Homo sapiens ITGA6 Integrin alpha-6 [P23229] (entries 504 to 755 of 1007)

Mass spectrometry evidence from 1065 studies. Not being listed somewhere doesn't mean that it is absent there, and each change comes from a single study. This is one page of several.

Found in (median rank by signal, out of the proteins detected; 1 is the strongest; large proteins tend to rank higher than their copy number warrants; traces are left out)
OVCAR-3 cells  #3300 of 7300 (3 studies, 1200 to 3800)
pelvis bone marrow  #2800 of 5500 (1 study)
NALM-6 cells  #3500 of 8100 (1 study)
astrocytes  #2900 of 5600 (1 study)
hepatocyte spheroids  #2200 of 3400 (2 studies, 2100 to 2300)
dentate gyrus  #2700 of 4900 (1 study)
OCI-AML3 cells  #3000 of 6000 (1 study)
valve interstitial cells  #3400 of 7600 (1 study)
pericytes  #3100 of 6500 (1 study)
liver spheroids  #3000 of 5900 (1 study)
SKM-1 cells  #3000 of 6000 (1 study)
RS4;11 cells  #3000 of 5800 (1 study)
substantia nigra  #2800 of 5000 (2 studies, 2500 to 3100)
astrocytes (Homo sapiens with Human immunodeficiency virus 1 with Severe acute respiratory syndrome coronavirus 2)  #3000 of 5600 (1 study)
blastocyst  #3000 of 5800 (1 study)
astrocytes (Homo sapiens with Severe acute respiratory syndrome coronavirus 2)  #3000 of 5600 (1 study)
HEK293 Flp-In cells  #3700 of 8400 (1 study)
Mono-Mac-6 cells  #3100 of 6000 (1 study)
OECM-1 cells  #3300 of 6700 (1 study)
CD4+ T cells  #3600 of 7700 (1 study)
liver  #2900 of 5100 (8 studies, middle half 1900 to 3400)
HAP1 cells  #3500 of 7100 (9 studies, middle half 2400 to 4000)
MM1 cells  #3100 of 5900 (1 study)
kidney tubular epithelial cells  #3900 of 9200 (1 study)
RPE1 cells  #2900 of 5100 (2 studies, 2700 to 3200)
iPSC-derived neurons  #3600 of 7500 (4 studies, 1500 to 5300)
fibroblasts (Homo sapiens with Murine respirovirus)  #3500 of 7300 (1 study)
EOL-1 cells  #3200 of 5900 (1 study)
bone marrow mesenchymal stem cells  #3500 of 7100 (1 study)
LM3 cells  #3000 of 5300 (1 study)
iPSC-derived dopaminergic neurons  #3900 of 8800 (1 study)
SH-SY5Y cells  #4000 of 9000 (4 studies, 1500 to 4500)
peripheral blood leukemia cells  #3200 of 5800 (1 study)
THP-1 macrophages (Homo sapiens with Vaccinia virus)  #3600 of 7200 (1 study)
PL-21 cells  #3200 of 5700 (1 study)
skeletal muscle  #3000 of 4900 (2 studies, 2900 to 3100)
hepatocytes  #3100 of 5200 (1 study)
anterior lens capsule  #3200 of 5500 (1 study)
SiHa cells (Homo sapiens with Human papillomavirus type 16)  #2700 of 3900 (1 study)
fibroblasts (Homo sapiens with Human betaherpesvirus 5)  #3600 of 6900 (1 study)
cardiac organoids  #3500 of 6600 (1 study)
hESC-derived organoids  #3700 of 7200 (1 study)
Huh7 xenograft tumor (Homo sapiens with Mus musculus)  #3000 of 4400 (1 study)
RCC4 cells  #3600 of 6300 (1 study)
SK-N-SH cells (Homo sapiens with Severe acute respiratory syndrome coronavirus 2)  #3100 of 4600 (1 study)
AML cells  #3400 of 5800 (2 studies, 3400 to 3500)
OCI-AML5 cells  #3500 of 5900 (1 study)
KCNR cells  #4300 of 8700 (1 study)
UT-7 cells  #3500 of 5900 (1 study)
Kasumi-1 cells  #3500 of 5900 (1 study)
Jurkat cells  #4000 of 7400 (4 studies, 3400 to 4300)
SIG-M5 cells  #3600 of 5800 (1 study)
HFFF-TERT fibroblasts (Homo sapiens with Human betaherpesvirus 5)  #3700 of 6200 (1 study)
vertebra bone marrow  #3500 of 5400 (1 study)
ERα-CALUX cells  #3300 of 4700 (1 study)
HEK293T cells  #4100 of 7300 (15 studies, middle half 3900 to 4300)
THP-1 macrophages  #3600 of 5500 (5 studies, 2400 to 3700)
H441 cells  #4200 of 7600 (1 study)
AC16 cells  #3900 of 6500 (2 studies, 3500 to 4300)
QBI-293 cells  #4100 of 7000 (1 study)
hippocampal graft (Homo sapiens with Mus musculus)  #4300 of 7600 (1 study)
2-cell embryo  #3900 of 6100 (1 study)
T-REx-293 cells  #4800 of 8900 (1 study)
MEL202 R625G-DEG cells  #4600 of 7900 (1 study)
ML-2 cells  #3900 of 5800 (1 study)
OV231 cells  #4400 of 7200 (1 study)
iPSC-derived midbrain dopaminergic neurons  #4300 of 6800 (2 studies, 4200 to 4400)
Flp-In T-REx 293 cells  #4800 of 8300 (1 study)
bone marrow mesenchymal stromal cells  #4000 of 5800 (1 study)
lentoid bodies  #4900 of 8700 (1 study)
cholangiocytes  #4600 of 7500 (1 study)
U1 cells (Homo sapiens with Human immunodeficiency virus 1)  #4400 of 6400 (1 study)
mesenchymal stem cells  #4600 of 6800 (1 study)
HFFF-TERT fibroblasts (Homo sapiens with Vaccinia virus)  #4600 of 6900 (2 studies, 3900 to 5400)
CD34+ hematopoietic stem/progenitor cells  #4700 of 7000 (1 study)
articular chondrocytes  #4900 of 7200 (1 study)
RKO cells  #5000 of 7300 (1 study)
SK-N-BE(2) cells  #5200 of 7600 (1 study)
K562 cells  #5500 of 8100 (1 study)
SEM cells  #5700 of 8100 (1 study)
Merkel cell carcinoma xenograft tumor (Homo sapiens with Mus musculus)  #7300 of 11000 (1 study)

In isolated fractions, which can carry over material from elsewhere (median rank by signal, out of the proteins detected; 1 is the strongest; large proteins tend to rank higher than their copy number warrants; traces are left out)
N/TERT keratinocytes, cell surface  #10 of 2800 (1 study)
HaCaT cells, cell surface  #7 of 1100 (1 study)
pancreatic cancer cell lines, cell surface  #20 of 3600 (1 study)
AGS cells, extracellular vesicles (Homo sapiens with Helicobacter pylori)  #18 of 1600 (1 study)
YTS-1 cells, extracellular vesicles  #10 of 410 (1 study)
COLO 205 cells, extracellular vesicles  #23 of 2100 (1 study)
AGS cells, extracellular vesicles  #20 of 1400 (1 study)
PANC-1 cells, cell surface  #27 of 1400 (1 study)
SW480 cells, extracellular vesicles  #30 of 1600 (2 studies, 27 to 34)
HT-29 cells, extracellular vesicles  #37 of 2300 (1 study)
TOM-1 cells, cell surface  #41 of 2300 (1 study)
plasma cells, cell surface  #63 of 3500 (1 study)
CD4+ T cells, cell surface  #22 of 420 (1 study)
keratinocytes, integrin adhesion complexes  #45 of 1500 (1 study)
LoVo cells, extracellular vesicles  #59 of 2000 (1 study)
OVCAR-8 cells, cell surface  #50 of 1300 (1 study)
HCT116 cells, extracellular vesicles  #60 of 1800 (1 study)
HFFF-TERT fibroblasts, cell surface  #61 of 1900 (2 studies, 46 to 76)
HPDE6-C7 cells, cell-derived extracellular matrix  #36 of 570 (1 study)
PC-3 cells, extracellular vesicles  #49 of 1000 (3 studies, 26 to 250)
MIA PaCa-2 cells, cell surface  #57 of 1300 (1 study)
kidney organoids, cell surface  #29 of 350 (1 study)
glioma cells, extracellular vesicles  #50 of 980 (1 study)
retinal pigment epithelium, mitochondria-enriched fraction  #110 of 4100 (1 study)
pancreatic cancer cell lines, nucleus  #94 of 2800 (1 study)
HF-TERT fibroblasts, cell surface (Homo sapiens with human cytomegalovirus)  #77 of 1700 (1 study)
MDA-MB-231 cells, cell surface  #34 of 310 (2 studies, 7 to 60)
DOK cells, migrasomes  #92 of 2300 (1 study)
T128 cells, cell surface  #120 of 2800 (1 study)
NCI-H358 cells in decellularized lung scaffold, extracellular matrix extract (Homo sapiens with Rattus norvegicus)  #130 of 3000 (1 study)
PANC-1 cells, extracellular vesicles  #120 of 2500 (1 study)
MDA-MB-231 cells, extracellular vesicles  #100 of 1800 (7 studies, 34 to 460)
skin, amyloid fibril extract  #110 of 1900 (1 study)
platelets, extracellular vesicles  #60 of 570 (2 studies, 46 to 74)
BxPC-3 cells, extracellular vesicles (Homo sapiens with Rattus norvegicus)  #78 of 960 (1 study)
trophectoderm stem cells, extracellular vesicles  #130 of 2300 (1 study)
cerebral cortex, microvessels  #210 of 6100 (1 study)
A3.01 cells, extracellular vesicles  #78 of 770 (1 study)
A549 cells, early endosomes (Homo sapiens with Influenza A virus)  #250 of 7400 (1 study)
HCT116 cells, membranes  #170 of 3100 (2 studies, 150 to 190)
BxPC-3 cells, extracellular vesicles  #77 of 650 (1 study)
BV-173 cells, cell surface  #170 of 2500 (1 study)
monocytes, cell surface  #77 of 500 (1 study)
skin, soluble ECM extract  #95 of 700 (1 study)
PNT2 cells, membranes  #200 of 3000 (1 study)
brain microvessels, microvessels  #150 of 1600 (1 study)
HCT116 cells, cytoplasm  #200 of 2700 (1 study)
CD14+ monocytes, cell surface  #85 of 500 (1 study)
HIPEC cells, extracellular vesicles  #200 of 2200 (1 study)
A549 cells, late endosomes (Homo sapiens with Influenza A virus)  #360 of 7200 (1 study)
fibroblasts, culture medium  #160 of 1300 (1 study)
placental mesenchymal stromal cells, extracellular vesicles  #130 of 880 (1 study)
iPSC-derived motor neurons, synaptosomes  #260 of 3300 (1 study)
blood plasma, extracellular vesicles  #150 of 950 (7 studies, 59 to 410)
SK-MEL-147 cells, extracellular vesicles  #110 of 500 (1 study)
platelets, secretome  #220 of 1900 (1 study)
HIPEC cells, extracellular vesicles (Homo sapiens with Human betaherpesvirus 5)  #240 of 2300 (1 study)
Expi293F cells, extracellular vesicles  #280 of 2900 (1 study)
MRC-5 cells, membranes  #280 of 2800 (1 study)
PC-3 cells, membranes  #360 of 4600 (1 study)
SK-OV-3 cells, extracellular vesicles  #180 of 1200 (1 study)
lung adenocarcinoma cell lines, membranes  #260 of 2200 (1 study)
hemodialysis filter membrane eluate, eluate  #180 of 1000 (1 study)
glomerulus, cellular fraction  #260 of 2300 (1 study)
cerebrospinal fluid, extracellular vesicles  #120 of 470 (1 study)
kidney tubulointerstitium, cellular fraction  #250 of 2000 (1 study)
DiFi cells, extracellular nanoparticles  #210 of 1300 (1 study)
MCF10A cells, extracellular vesicles  #190 of 1000 (3 studies, 20 to 590)
aortic valve, extracellular vesicles  #180 of 900 (1 study)
NB-EBC1 cells, plasma membrane  #460 of 5000 (1 study)
neuroblastoma xenograft, plasma membrane  #430 of 4400 (1 study)
PLB-985 cells, extracellular vesicles (Homo sapiens with Aspergillus fumigatus)  #260 of 1500 (1 study)
HaCaT cells, culture medium  #240 of 1300 (1 study)
Caco-2 cells, extracellular vesicles  #270 of 1700 (1 study)
myoblasts, membranes  #360 of 3000 (1 study)
endothelial cells, extracellular vesicles  #220 of 1100 (1 study)
white matter, extracellular vesicles  #400 of 3500 (1 study)
KM12L4a cells, culture medium  #360 of 2700 (1 study)
umbilical vein endothelial cells, mitochondria  #380 of 2900 (1 study)
PLB-985 cells, extracellular vesicles  #270 of 1500 (1 study)
HEK293T cells, extracellular vesicles  #340 of 2300 (4 studies, 210 to 390)
keratinocytes, culture medium  #270 of 1400 (2 studies, 240 to 290)
HBEC34-KT cells, culture medium  #270 of 1400 (1 study)
regulatory T cells, extracellular vesicles  #230 of 840 (1 study)
carotid atherosclerotic plaque, extracellular vesicles  #240 of 900 (1 study)
NBL-S cells, plasma membrane  #560 of 4800 (1 study)
placenta, extracellular matrix  #270 of 1100 (1 study)
AMO-1 cells, cell surface  #420 of 2600 (3 studies, 340 to 960)
SHEP21N cells, membranes  #460 of 3200 (1 study)
glioblastoma cells, mitochondria-associated membranes  #720 of 7500 (1 study)
iPSC-derived astrocytes, extracellular vesicles (Homo sapiens with JC polyomavirus)  #500 of 3600 (1 study)
PANC-1 cells, culture medium  #450 of 2800 (1 study)
fibroblasts, organelles  #690 of 6700 (1 study)
SUP-B15 cells, cell surface  #410 of 2300 (1 study)
iPSC-derived astrocytes, extracellular vesicles  #510 of 3600 (1 study)
rhabdomyosarcoma cells, membranes  #580 of 4500 (1 study)
SUIT-2 cells, culture medium  #390 of 1900 (1 study)
RL95-2 cells, extracellular vesicles  #340 of 1400 (1 study)
fibroblasts, organelles (Homo sapiens with Murine respirovirus)  #750 of 6700 (1 study)
cardiac progenitor cells, extracellular vesicles  #310 of 1100 (1 study)
LAPC-4 cells, extracellular vesicles  #720 of 5600 (1 study)
pancreatic cancer cell lines, culture medium  #520 of 2900 (2 studies, 70 to 970)
MCF-12F cells, mitochondria  #440 of 2100 (1 study)
brain microvascular endothelial cells, extracellular vesicles  #390 of 1500 (1 study)
Ewing sarcoma xenograft tumors, plasma membrane (Homo sapiens with Mus musculus)  #420 of 1800 (1 study)
HPDE cells, culture medium  #440 of 2000 (1 study)
MDA-MB-231 cells, culture medium  #530 of 2700 (1 study)
virions (Zaire ebolavirus with Homo sapiens)  #590 of 3300 (1 study)
appendix, lysosome-enriched fraction  #480 of 2100 (1 study)
HepG2 cells, mitochondria  #430 of 1700 (1 study)
RS4;11 cells, cell surface  #540 of 2600 (1 study)
spinal cord, synaptoneurosomes  #780 of 5500 (1 study)
NCI-H358 tumoroids, extracellular matrix extract  #540 of 2500 (1 study)
MDA-MB-231 cells, membranes  #700 of 4300 (1 study)
ARPE-19 cells, early endosomes  #550 of 2600 (1 study)
SEM cells, cell surface  #530 of 2400 (1 study)
SiHa cells, cytoplasm  #510 of 2200 (1 study)
Huh7 cells, cytoplasm  #840 of 5700 (1 study)
angular gyrus, sarkosyl-insoluble fraction  #960 of 7500 (1 study)
lung, extracellular vesicles  #480 of 1800 (1 study)
HNSCC cell lines, culture medium  #620 of 3000 (1 study)
U2OS cells, mitochondrial membranes  #690 of 3600 (1 study)
COLO 205 cells, culture medium  #550 of 2200 (1 study)
blood plasma, depleted of abundant proteins  #640 of 3000 (3 studies, 290 to 890)
colorectal cancer cell lines, culture medium  #750 of 4100 (1 study)
U2OS cells, nucleus  #660 of 3100 (1 study)
LNCaP cells, extracellular vesicles  #780 of 3800 (1 study)
Caco-2 cells, membranes  #650 of 2600 (1 study)
adipocytes, mitochondria  #570 of 2000 (1 study)
LS1034 cells, culture medium  #970 of 5700 (1 study)
cancer-associated fibroblasts, culture medium  #830 of 4100 (1 study)
induced pluripotent stem cells, mitochondria-enriched membranes  #770 of 3300 (1 study)
HT-29 cells, culture medium  #650 of 2200 (1 study)
fibroblasts, mitochondria  #700 of 2300 (1 study)
umbilical vein endothelial cells, mitochondria (Homo sapiens with Acinetobacter baumannii)  #750 of 2600 (1 study)
retina, RIPA buffer extract  #1000 of 4600 (1 study)
metastatic melanoma tissue, extracellular vesicles  #1200 of 6000 (1 study)
lung cancer cell lines, culture medium  #1000 of 4100 (1 study)
HEK293T cells, lysosomes  #820 of 2700 (1 study)
fibroblasts, nucleus  #1400 of 6600 (1 study)
SW480 cells, culture medium  #1300 of 5100 (1 study)
fibroblasts, nucleus (Homo sapiens with Murine respirovirus)  #1600 of 6600 (1 study)
IMR-90 cells, soluble fraction  #1700 of 7100 (1 study)
HEK293 cells, mitochondria  #1800 of 6900 (3 studies, 850 to 1800)

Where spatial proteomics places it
plasma membrane  MRC-5 cells, HFFF2 cells, fibroblasts, U2OS cells, NCI-H322 cells, HEK293 cells, SGBS adipocytes, iNeurons, CFBE41o- cells, A549 cells

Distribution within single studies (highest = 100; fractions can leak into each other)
upper aerodigestive tract cancer cell lines 100, pancreas cancer cell lines 69, urinary tract cancer cells 67, esophagus cancer cell lines 62, down to haematopoietic and lymphoid cancer cell lines 7
HBMEC/ciB cells plasma membrane 100, HBMEC/ciB cells crude membranes 60, hCMEC/D3 cells plasma membrane 56, hCMEC/D3 cells crude membranes 33
HCC1937 cells 100, BT-549 cells 53, HCC1954 cells 31, HCC70 cells 30, down to LCC2 cells 15
HCC1143 cells 100, BT-20 cells 51, HCC38 cells 50, SUM149PT cells 28, down to MCF7 cells 18
MDA-MB-231 cells 100, HCC2157 cells 58, MDA-MB-453 cells 47, BT-549 cells 45, down to HCC1599 cells 31
liver sinusoidal endothelial cells 100, Kupffer cells 8, hepatic stellate cells 5
induced pluripotent stem cells 100, foreskin fibroblasts 96, embryoid bodies 55
HT-29 cells 100, induced pluripotent stem cells 43, RKO cells 8
foreskin fibroblasts 100, embryonic stem cells 68, embryoid bodies 50
foreskin fibroblasts 100, embryonic stem cells 55, embryoid bodies 43
TOM-1 cells cell surface 100, BV-173 cells cell surface 19, SUP-B15 cells cell surface 5, SEM cells cell surface 5, down to KOPN-8 cells cell surface 1
HCC1937 cells 100, MDA-MB-415 cells 82, BT-20 cells 22, T47D cells 9, down to MCF7 cells 2
U-937 cells 100, ME-1 cells 80, KG-1 cells 74, SD-1 cells 53, down to MOLM-13 cells 7
RPMI-7951 cells 100, SK-MEL-3 cells 86, G-361 cells 44, SH-4 cells 30, down to SK-MEL-1 cells 12
RPMI-8402 cells 100, TALL-104 cells 77, TMD5 cells 61, NALM-16 cells 46, down to Kasumi-2 cells 6
SU.86.86 cells 100, KYSE-270 cells 75, COR-L24 cells 6, TT cells 1
PNT2 cells membranes 100, Caco-2 cells membranes 42
NUGC cells 100, MKN cells 56, HFE cells 15
HUVEC 100, induced pluripotent stem cells 66, iPSC-derived endothelial cells 12
fractions of trophectoderm stem cells: extracellular vesicles 100, nanovesicles 3, whole 3
CAL-33 cells 100, SK-N-AS cells 11, HEK293T cells 2, Jurkat cells 2
HCT116 cells 100, RPE1 cells 40, U2OS cells 37, HEK293T cells 14
HuH-6 cells 100, Huh7 cells 87, SNU-387 cells 63, HLF cells 38, down to PLC/PRF/5 cells 2
A431 cells 100, BLM cells 64, LPS141 cells 51, SK-MEL-2 cells 43, down to Jurkat cells 3
SW1990 cells 100, HPAC cells 45, AsPC-1 cells 28, Panc 10.05 cells 23, down to MIA PaCa-2 cells 1
A549 cells 100, LNCaP cells 53, HepG2 cells 47, GAMG cells 26, down to Jurkat cells 3